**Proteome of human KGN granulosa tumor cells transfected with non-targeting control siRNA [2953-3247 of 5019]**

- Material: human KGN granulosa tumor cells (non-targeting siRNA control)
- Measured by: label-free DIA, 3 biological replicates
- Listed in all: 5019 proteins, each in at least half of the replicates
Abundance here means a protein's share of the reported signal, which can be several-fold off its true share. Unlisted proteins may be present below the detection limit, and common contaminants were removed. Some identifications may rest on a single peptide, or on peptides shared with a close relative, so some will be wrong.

2953. RMDN3 – Regulator of microtubule dynamics protein 3 | 21 ppm
2954. PPAT – Amidophosphoribosyltransferase | 21 ppm
2955. GBP4 – Guanylate-binding protein 4 | 21 ppm
2956. TBC1D17 – TBC1 domain family member 17 | 21 ppm
2957. NIT1 – Deaminated glutathione amidase | 21 ppm
2958. EIF4E2 – Eukaryotic translation initiation factor 4E type 2 | 21 ppm
2959. JUP – Junction plakoglobin | 21 ppm
2960. RBBP9 – Serine hydrolase RBBP9 | 21 ppm
2961. ATXN10 – Ataxin-10 | 21 ppm
2962. CDH11 – Cadherin-11 | 21 ppm
2963. NMD3 – 60S ribosomal export protein NMD3 | 21 ppm
2964. APIP – Methylthioribulose-1-phosphate dehydratase | 21 ppm
2965. COG2 – Conserved oligomeric Golgi complex subunit 2 | 21 ppm
2966. TBK1 – Serine/threonine-protein kinase TBK1 | 21 ppm
2967. RNF126 – E3 ubiquitin-protein ligase RNF126 | 21 ppm
2968. IWS1 – Protein IWS1 homolog | 21 ppm
2969. CTPS2 – CTP synthase 2 | 21 ppm
2970. VPS45 – Vacuolar protein sorting-associated protein 45 | 21 ppm
2971. CNOT10 – CCR4-NOT transcription complex subunit 10 | 21 ppm
2972. VTI1B – Vesicle transport through interaction with t-SNAREs homolog 1B | 21 ppm
2973. PI4KA – Phosphatidylinositol 4-kinase alpha | 21 ppm
2974. ATP6AP1 – V-type proton ATPase subunit S1 | 21 ppm
2975. KLHL4 – Kelch-like protein 4 | 21 ppm
2976. NUP160 – Nuclear pore complex protein Nup160 | 21 ppm
2977. RPAP3 – RNA polymerase II-associated protein 3 | 21 ppm
2978. URI1 – Unconventional prefoldin RPB5 interactor 1 | 21 ppm
2979. CSRP2 – Cysteine and glycine-rich protein 2 | 21 ppm
2980. COX7A2L – Cytochrome c oxidase subunit 7A2-like, mitochondrial | 21 ppm
2981. HAT1 – Histone acetyltransferase type B catalytic subunit | 21 ppm
2982. BCKDK – Branched-chain alpha-ketoacid dehydrogenase kinase | 21 ppm
2983. TIMM9 – Mitochondrial import inner membrane translocase subunit Tim9 | 21 ppm
2984. THOC1 – THO complex subunit 1 | 21 ppm
2985. TMEM214 – Transmembrane protein 214 | 21 ppm
2986. SART3 – Spliceosome associated factor 3, U4/U6 recycling protein | 21 ppm
2987. DCAKD – Dephospho-CoA kinase domain-containing protein | 21 ppm
2988. CHERP – Calcium homeostasis endoplasmic reticulum protein | 21 ppm
2989. LYRM7 – Complex III assembly factor LYRM7 | 21 ppm
2990. HIP1 – Huntingtin-interacting protein 1 | 21 ppm
2991. PSMG2 – Proteasome assembly chaperone 2 | 21 ppm
2992. SZRD1 – SUZ RNA-binding domain-containing | 21 ppm
2993. ARMCX1 – Armadillo repeat-containing X-linked protein 1 | 21 ppm
2994. EXOSC10 – Exosome complex component 10 | 21 ppm
2995. JAG1 – Protein jagged-1 | 21 ppm
2996. IST1 – IST1 homolog | 20 ppm
2997. LTN1 – E3 ubiquitin-protein ligase listerin | 20 ppm
2998. LARP4B – La-related protein 4B | 20 ppm
2999. NIF3L1 – NIF3-like protein 1 | 20 ppm
3000. CARS2 – Probable cysteine--tRNA ligase, mitochondrial | 20 ppm
3001. BST2 – Bone marrow stromal antigen 2 | 20 ppm
3002. WDR18 – WD repeat-containing protein 18 | 20 ppm
3003. DNAJB2 – DnaJ homolog subfamily B member 2 | 20 ppm
3004. MLF2 – Myeloid leukemia factor 2 | 20 ppm
3005. TTC9C – Tetratricopeptide repeat protein 9C | 20 ppm
3006. PPP6C – Serine/threonine-protein phosphatase 6 catalytic subunit | 20 ppm
3007. PNPLA8 – Calcium-independent phospholipase A2-gamma | 20 ppm
3008. BID – BH3-interacting domain death agonist | 20 ppm
3009. GDE1 – Glycerophosphodiester phosphodiesterase 1 | 20 ppm
3010. SASH1 – SAM and SH3 domain-containing protein 1 | 20 ppm
3011. INPP4A – Inositol polyphosphate-4-phosphatase type I A | 20 ppm
3012. CSTF3 – Cleavage stimulation factor subunit 3 | 20 ppm
3013. TOM1L1 – TOM1-like protein 1 | 20 ppm
3014. IFI44 – Interferon-induced protein 44 | 20 ppm
3015. PUDP – Pseudouridine-5'-phosphatase | 20 ppm
3016. UBXN7 – UBX domain-containing protein 7 | 20 ppm
3017. COL5A1 – Collagen alpha-1(V) chain | 20 ppm
3018. ITGB3 – Integrin beta-3 | 20 ppm
3019. HMBS – Porphobilinogen deaminase | 20 ppm
3020. KDM1A – Lysine-specific histone demethylase 1A | 20 ppm
3021. EXOSC6 – Exosome complex component MTR3 | 20 ppm
3022. GOLGA4 – Golgin subfamily A member 4 | 20 ppm
3023. PAK1 – Serine/threonine-protein kinase PAK 1 | 20 ppm
3024. NUDT15 – Nucleotide triphosphate diphosphatase NUDT15 | 20 ppm
3025. RBM12 – RNA-binding protein 12 | 20 ppm
3026. SRGAP1 – SLIT-ROBO Rho GTPase-activating protein 1 | 20 ppm
3027. SMC4 – Structural maintenance of chromosomes protein 4 | 20 ppm
3028. RNF7 – RING-box protein 2 | 20 ppm
3029. TAOK1 – Serine/threonine-protein kinase TAO1 | 20 ppm
3030. SRPK1 – SRSF protein kinase 1 | 20 ppm
3031. DHX38 – Pre-mRNA-splicing factor ATP-dependent RNA helicase PRP16 | 20 ppm
3032. MRPL53 – Large ribosomal subunit protein mL53 | 20 ppm
3033. THYN1 – Thymocyte nuclear protein 1 | 20 ppm
3034. ITPK1 – Inositol-tetrakisphosphate 1-kinase | 20 ppm
3035. PNN – Pinin | 20 ppm
3036. HSPBP1 – Hsp70-binding protein 1 | 20 ppm
3037. LRSAM1 – E3 ubiquitin-protein ligase LRSAM1 | 20 ppm
3038. LRCH3 – DISP complex protein LRCH3 | 20 ppm
3039. SETD3 – Actin-histidine N-methyltransferase | 20 ppm
3040. ADA – Adenosine deaminase | 20 ppm
3041. GGA1 – ADP-ribosylation factor-binding protein GGA1 | 20 ppm
3042. ZC2HC1A – Zinc finger C2HC domain-containing protein 1A | 20 ppm
3043. LARP7 – La-related protein 7 | 20 ppm
3044. HDDC3 – Guanosine-3',5'-bis(diphosphate) 3'-pyrophosphohydrolase MESH1 | 20 ppm
3045. GSK3A – Glycogen synthase kinase-3 alpha | 20 ppm
3046. NFIB – Nuclear factor 1 B-type | 20 ppm
3047. AKT1 – RAC-alpha serine/threonine-protein kinase | 20 ppm
3048. SDSL – Serine dehydratase-like | 20 ppm
3049. LLGL1 – Lethal(2) giant larvae protein homolog 1 | 20 ppm
3050. TRAPPC12 – Trafficking protein particle complex subunit 12 | 20 ppm
3051. ARFGEF1 – Brefeldin A-inhibited guanine nucleotide-exchange protein 1 | 20 ppm
3052. BRCC3 – Lys-63-specific deubiquitinase BRCC36 | 19 ppm
3053. DHFR – Dihydrofolate reductase | 19 ppm
3054. CYB561D2 – Transmembrane reductase CYB561D2 | 19 ppm
3055. CCDC43 – Coiled-coil domain-containing protein 43 | 19 ppm
3056. PIGK – GPI-anchor transamidase | 19 ppm
3057. DDX39A – ATP-dependent RNA helicase DDX39A | 19 ppm
3058. MRPL9 – Large ribosomal subunit protein bL9m | 19 ppm
3059. SLC17A5 – Sialin | 19 ppm
3060. NUP37 – Nucleoporin Nup37 | 19 ppm
3061. MECR – Enoyl-[acyl-carrier-protein] reductase, mitochondrial | 19 ppm
3062. TRNT1 – CCA tRNA nucleotidyltransferase 1, mitochondrial | 19 ppm
3063. GIGYF2 – GRB10-interacting GYF protein 2 | 19 ppm
3064. C6orf120 – UPF0669 protein C6orf120 | 19 ppm
3065. ADAM9 – Disintegrin and metalloproteinase domain-containing protein 9 | 19 ppm
3066. PARP12 – Protein mono-ADP-ribosyltransferase PARP12 | 19 ppm
3067. ERI3 – ERI1 exoribonuclease 3 | 19 ppm
3068. ELMO2 – Engulfment and cell motility protein 2 | 19 ppm
3069. CAMK1 – Calcium/calmodulin-dependent protein kinase type 1 | 19 ppm
3070. ARPIN – Arpin | 19 ppm
3071. EXOSC4 – Exosome complex component RRP41 | 19 ppm
3072. DMD – Dystrophin | 19 ppm
3073. AACS – Acetoacetyl-CoA synthetase | 19 ppm
3074. MRPL13 – Large ribosomal subunit protein uL13m | 19 ppm
3075. PSMG3 – Proteasome assembly chaperone 3 | 19 ppm
3076. CAMK2G – Calcium/calmodulin-dependent protein kinase type II subunit gamma | 19 ppm
3077. PDS5B – Sister chromatid cohesion protein PDS5 homolog B | 19 ppm
3078. SNF8 – Vacuolar-sorting protein SNF8 | 19 ppm, detected in 2 of 3
3079. TRIP11 – Thyroid receptor-interacting protein 11 | 19 ppm
3080. USP25 – Ubiquitin carboxyl-terminal hydrolase 25 | 19 ppm
3081. SEL1L – Protein sel-1 homolog 1 | 19 ppm
3082. DDX50 – ATP-dependent RNA helicase DDX50 | 19 ppm
3083. CASP6 – Caspase-6 | 19 ppm
3084. TMEM65 – Transmembrane protein 65 | 19 ppm
3085. TUBA3C – Tubulin alpha-3C chain | 19 ppm
3086. TRAPPC5 – Trafficking protein particle complex subunit 5 | 19 ppm
3087. PUS1 – Pseudouridylate synthase 1 homolog | 19 ppm
3088. ACP2 – Lysosomal acid phosphatase | 19 ppm
3089. CC2D1B – Coiled-coil and C2 domain-containing protein 1B | 19 ppm
3090. ANKRD17 – Ankyrin repeat domain-containing protein 17 | 19 ppm
3091. FAP – Prolyl endopeptidase FAP | 19 ppm
3092. MTOR – Serine/threonine-protein kinase mTOR | 19 ppm
3093. BICD2 – Protein bicaudal D homolog 2 | 19 ppm
3094. DDX27 – Probable ATP-dependent RNA helicase DDX27 | 19 ppm
3095. PSME3IP1 – PSME3-interacting protein | 19 ppm
3096. MYADM – Myeloid-associated differentiation marker | 19 ppm
3097. BPNT1 – 3'(2'),5'-bisphosphate nucleotidase 1 | 19 ppm
3098. SMCHD1 – Structural maintenance of chromosomes flexible hinge domain-containing protein 1 | 19 ppm
3099. ENO3 – Beta-enolase | 19 ppm, detected in 2 of 3
3100. ANKHD1 – Ankyrin repeat and KH domain-containing protein 1 | 19 ppm
3101. DECR2 – Peroxisomal 2,4-dienoyl-CoA reductase [(3E)-enoyl-CoA-producing] | 19 ppm
3102. TBCC – Tubulin-specific chaperone C | 19 ppm
3103. VPS13A – Intermembrane lipid transfer protein VPS13A | 19 ppm
3104. NELFB – Negative elongation factor B | 19 ppm
3105. SPAG7 – Sperm-associated antigen 7 | 19 ppm
3106. IPO8 – Importin-8 | 18 ppm
3107. SMC1A – Structural maintenance of chromosomes protein 1A | 18 ppm
3108. NCK1 – SH2/SH3 adapter protein NCK1 | 18 ppm
3109. MT-ND2 – NADH-ubiquinone oxidoreductase chain 2 | 18 ppm
3110. VASN – Vasorin | 18 ppm
3111. FYTTD1 – UAP56-interacting factor | 18 ppm
3112. TBC1D2 – TBC1 domain family member 2A | 18 ppm
3113. EHHADH – Peroxisomal bifunctional enzyme | 18 ppm
3114. UBE2G1 – Ubiquitin-conjugating enzyme E2 G1 | 18 ppm
3115. PRRC2A – Protein PRRC2A | 18 ppm
3116. TCP11L1 – T-complex protein 11-like protein 1 | 18 ppm
3117. STK17A – Serine/threonine-protein kinase 17A | 18 ppm
3118. KIF2A – Kinesin-like protein KIF2A | 18 ppm
3119. MSRA – Mitochondrial peptide methionine sulfoxide reductase | 18 ppm
3120. TUSC3 – Dolichyl-diphosphooligosaccharide--protein glycosyltransferase subunit TUSC3 | 18 ppm
3121. DSE – Dermatan-sulfate epimerase | 18 ppm, detected in 2 of 3
3122. DNAJA3 – DnaJ homolog subfamily A member 3, mitochondrial | 18 ppm
3123. NUB1 – NEDD8 ultimate buster 1 | 18 ppm
3124. TP53RK – EKC/KEOPS complex subunit TP53RK | 18 ppm, detected in 2 of 3
3125. RHOQ – Rho-related GTP-binding protein RhoQ | 18 ppm
3126. MEX3A – RNA-binding protein MEX3A | 18 ppm
3127. TCAF1 – TRPM8 channel-associated factor 1 | 18 ppm
3128. SMC2 – Structural maintenance of chromosomes protein 2 | 18 ppm
3129. SLAIN2 – SLAIN motif-containing protein 2 | 18 ppm
3130. NFS1 – Cysteine desulfurase | 18 ppm
3131. CNOT9 – CCR4-NOT transcription complex subunit 9 | 18 ppm
3132. TUBB1 – Tubulin beta-1 chain | 18 ppm
3133. BAD – Bcl2-associated agonist of cell death | 18 ppm
3134. PTGFRN – Prostaglandin F2 receptor negative regulator | 18 ppm
3135. PXK – PX domain-containing protein kinase-like protein | 18 ppm
3136. FOXK1 – Forkhead box protein K1 | 18 ppm
3137. ORMDL2 – ORM1-like protein 2 | 18 ppm
3138. TSC22D1 – TSC22 domain family protein 1 | 18 ppm
3139. RRM1 – Ribonucleoside-diphosphate reductase large subunit | 18 ppm
3140. CDC42EP2 – Cdc42 effector protein 2 | 18 ppm
3141. PTPRK – Receptor-type tyrosine-protein phosphatase kappa | 18 ppm
3142. CASP4 – Caspase-4 | 18 ppm
3143. PURA – Transcriptional activator protein Pur-alpha | 18 ppm
3144. NEDD4 – E3 ubiquitin-protein ligase NEDD4 | 18 ppm
3145. PIK3R2 – Phosphatidylinositol 3-kinase regulatory subunit beta | 18 ppm
3146. NUP133 – Nuclear pore complex protein Nup133 | 18 ppm
3147. VIPAS39 – Spermatogenesis-defective protein 39 homolog | 18 ppm
3148. TPMT – Thiopurine S-methyltransferase | 18 ppm
3149. GATAD2B – Transcriptional repressor p66-beta | 18 ppm
3150. MAN2B2 – Epididymis-specific alpha-mannosidase | 18 ppm
3151. DDX24 – ATP-dependent RNA helicase DDX24 | 18 ppm
3152. ARL2BP – ADP-ribosylation factor-like protein 2-binding protein | 18 ppm
3153. BPNT2 – Golgi-resident adenosine 3',5'-bisphosphate 3'-phosphatase | 18 ppm
3154. DCPS – m7GpppX diphosphatase | 18 ppm
3155. DNAJC1 – DnaJ homolog subfamily C member 1 | 18 ppm
3156. MAIP1 – m-AAA protease-interacting protein 1, mitochondrial | 18 ppm
3157. PPP1R9B – Neurabin-2 | 18 ppm
3158. NTMT1 – N-terminal Xaa-Pro-Lys N-methyltransferase 1 | 18 ppm
3159. LIG3 – DNA ligase 3 | 18 ppm
3160. ROMO1 – Reactive oxygen species modulator 1 | 18 ppm
3161. SYMPK – Symplekin | 18 ppm
3162. POLDIP3 – Polymerase delta-interacting protein 3 | 18 ppm
3163. UBL5 – Ubiquitin-like protein 5 | 18 ppm
3164. MSH2 – DNA mismatch repair protein Msh2 | 18 ppm
3165. TBC1D15 – TBC1 domain family member 15 | 18 ppm
3166. BLOC1S6 – Biogenesis of lysosome-related organelles complex 1 subunit 6 | 18 ppm
3167. BABAM1 – BRISC and BRCA1-A complex member 1 | 18 ppm
3168. CTR9 – RNA polymerase-associated protein CTR9 homolog | 18 ppm
3169. TBC1D9B – TBC1 domain family member 9B | 18 ppm
3170. COBLL1 – Cordon-bleu protein-like 1 | 18 ppm
3171. MT-CO3 – Cytochrome c oxidase subunit 3 | 18 ppm
3172. MACROD1 – ADP-ribose glycohydrolase MACROD1 | 18 ppm
3173. SVIL – Supervillin | 17 ppm
3174. NUP58 – Nucleoporin p58/p45 | 17 ppm
3175. PDCL – Phosducin-like protein | 17 ppm
3176. ISCU – Iron-sulfur cluster assembly enzyme ISCU | 17 ppm
3177. CETN2 – Centrin-2 | 17 ppm
3178. CSNK1A1 – Casein kinase I isoform alpha | 17 ppm
3179. CLGN – Calmegin | 17 ppm
3180. FAM234A – Protein FAM234A | 17 ppm
3181. NMT2 – Glycylpeptide N-tetradecanoyltransferase 2 | 17 ppm
3182. SCRN3 – Secernin-3 | 17 ppm
3183. CNOT3 – CCR4-NOT transcription complex subunit 3 | 17 ppm
3184. DUSP23 – Dual specificity protein phosphatase 23 | 17 ppm
3185. YY1 – Transcriptional repressor protein YY1 | 17 ppm
3186. PRKCI – Protein kinase C iota type | 17 ppm
3187. DIS3 – Exosome complex exonuclease RRP44 | 17 ppm
3188. PPP1R11 – E3 ubiquitin-protein ligase PPP1R11 | 17 ppm
3189. RNF25 – E3 ubiquitin-protein ligase RNF25 | 17 ppm
3190. MFSD10 – Major facilitator superfamily domain-containing protein 10 | 17 ppm
3191. LIMCH1 – LIM and calponin homology domains-containing protein 1 | 17 ppm
3192. CSNK1E – Casein kinase I isoform epsilon | 17 ppm
3193. RPL3L – Ribosomal protein uL3-like | 17 ppm, detected in 2 of 3
3194. IFIH1 – Interferon-induced helicase C domain-containing protein 1 | 17 ppm
3195. TRAPPC1 – Trafficking protein particle complex subunit 1 | 17 ppm
3196. RABL6 – Rab-like protein 6 | 17 ppm
3197. RFC2 – Replication factor C subunit 2 | 17 ppm
3198. STK38L – Serine/threonine-protein kinase 38-like | 17 ppm
3199. EML1 – Echinoderm microtubule-associated protein-like 1 | 17 ppm
3200. TAX1BP1 – Tax1-binding protein 1 | 17 ppm
3201. ERGIC3 – Endoplasmic reticulum-Golgi intermediate compartment protein 3 | 17 ppm
3202. USP8 – Ubiquitin carboxyl-terminal hydrolase 8 | 17 ppm
3203. RBM17 – Splicing factor 45 | 17 ppm
3204. EIF2AK4 – eIF-2-alpha kinase GCN2 | 17 ppm
3205. MTR – Methionine synthase | 17 ppm
3206. RRAD – GTP-binding protein RAD | 17 ppm
3207. RHOT1 – Mitochondrial Rho GTPase 1 | 17 ppm
3208. LARP4 – La-related protein 4 | 17 ppm
3209. GPD1L – Glycerol-3-phosphate dehydrogenase 1-like protein | 17 ppm
3210. SEH1L – Nucleoporin SEH1 | 17 ppm
3211. TMUB2 – Transmembrane and ubiquitin-like domain-containing protein 2 | 17 ppm
3212. MRPS34 – Small ribosomal subunit protein mS34 | 17 ppm
3213. TIMM29 – Mitochondrial import inner membrane translocase subunit Tim29 | 17 ppm
3214. SUMF1 – Formylglycine-generating enzyme | 17 ppm
3215. ANKRD52 – Serine/threonine-protein phosphatase 6 regulatory ankyrin repeat subunit C | 17 ppm
3216. AAAS – Aladin | 17 ppm
3217. VPS33A – Vacuolar protein sorting-associated protein 33A | 17 ppm
3218. VPS37B – Vacuolar protein sorting-associated protein 37B | 17 ppm
3219. SPRYD4 – SPRY domain-containing protein 4 | 17 ppm
3220. VPS50 – Syndetin | 17 ppm
3221. NCKIPSD – NCK-interacting protein with SH3 domain | 17 ppm
3222. CGGBP1 – CGG triplet repeat-binding protein 1 | 17 ppm
3223. LARP6 – La-related protein 6 | 17 ppm
3224. ABCF3 – ATP-binding cassette sub-family F member 3 | 17 ppm
3225. C18orf32 – UPF0729 protein C18orf32 | 17 ppm, detected in 2 of 3
3226. HGSNAT – Heparan-alpha-glucosaminide N-acetyltransferase | 17 ppm
3227. ERLEC1 – Endoplasmic reticulum lectin 1 | 17 ppm
3228. COG7 – Conserved oligomeric Golgi complex subunit 7 | 17 ppm
3229. HOMER3 – Homer protein homolog 3 | 17 ppm
3230. DIMT1 – Dimethyladenosine transferase | 17 ppm
3231. ZFPL1 – Zinc finger protein-like 1 | 17 ppm
3232. NME3 – Nucleoside diphosphate kinase 3 | 17 ppm
3233. HEATR3 – HEAT repeat-containing protein 3 | 17 ppm
3234. B4GALT1 – Beta-1,4-galactosyltransferase 1 | 17 ppm
3235. AGO1 – Protein argonaute-1 | 17 ppm
3236. LIMS2 – LIM and senescent cell antigen-like-containing domain protein 2 | 17 ppm
3237. PLS1 – Plastin-1 | 17 ppm, detected in 2 of 3
3238. NOC2L – Nucleolar complex protein 2 homolog | 17 ppm
3239. FKBP15 – FK506-binding protein 15 | 17 ppm
3240. SMARCA1 – SWI/SNF-related matrix-associated actin-dependent regulator of chromatin subfamily A member 1 | 17 ppm
3241. RALBP1 – RalA-binding protein 1 | 17 ppm
3242. CALB2 – Calretinin | 17 ppm
3243. PAM16 – Mitochondrial import inner membrane translocase subunit TIM16 | 17 ppm
3244. NOLC1 – Nucleolar and coiled-body phosphoprotein 1 | 17 ppm
3245. TMX2 – Thioredoxin-related transmembrane protein 2 | 17 ppm
3246. HEMK2 – Methyltransferase HEMK2 | 16 ppm
3247. UBL4A – Ubiquitin-like protein 4A | 16 ppm